Title: glo2 (Probable hydroxyacylglutathione hydrolase glo2) in Schizosaccharomyces pombe [Q9UT36]

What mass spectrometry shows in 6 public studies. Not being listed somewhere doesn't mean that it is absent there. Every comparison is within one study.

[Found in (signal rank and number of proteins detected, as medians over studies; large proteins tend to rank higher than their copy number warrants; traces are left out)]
* cultured cells [#850 of 1800 (4 studies, 380 to 1000)]

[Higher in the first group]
* thiamine (3 h, slp1 repression) vs no thiamine (3 h) [fission yeast p41-nmt1:slp1 cells grown in EMM]: 1.6-fold (n=4)
* thiamine (4 h, slp1 repression) vs 0 h [fission yeast p41-nmt1:slp1 cells grown in EMM]: 1.5-fold (n=4)
* thiamine (5 h, slp1 repression) vs 0 h [fission yeast p41-nmt1:slp1 cells grown in EMM]: 1.8-fold (n=4)
* phosphate-free medium for 4 h vs before starvation [Schizosaccharomyces pombe whole-cell lysates]: 1.4-fold
* phosphate-free medium for 8 h vs before starvation [Schizosaccharomyces pombe whole-cell lysates]: 2-fold
* phosphate-free medium for 12 h vs before starvation [Schizosaccharomyces pombe whole-cell lysates]: 2.3-fold
* phosphate-free medium for 24 h vs before starvation [Schizosaccharomyces pombe whole-cell lysates]: 2.5-fold
* phosphate starvation for 12 h vs phosphate-replete medium [culture medium of Schizosaccharomyces pombe cells grown in defined synthetic medium for 12 h]: 2.8-fold (n=3)